## Glycerol cyclic phosphate

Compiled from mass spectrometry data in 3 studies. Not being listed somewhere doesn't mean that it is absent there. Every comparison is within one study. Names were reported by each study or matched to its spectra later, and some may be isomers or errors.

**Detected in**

• larva (Danio rerio) | 1 study
• glioma stem cells (Homo sapiens) | 1 study
• adult female worms (Schistosoma mansoni) | 1 study

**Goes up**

• whole 7-day-old zebrafish larvae | ndufs2-/- vs wild type | 2.1-fold (n=3)

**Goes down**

• unpaired adult female Schistosoma mansoni worms cultured in vitro | ascorbate vs no ascorbate (24 h) | 2.2-fold (n=5)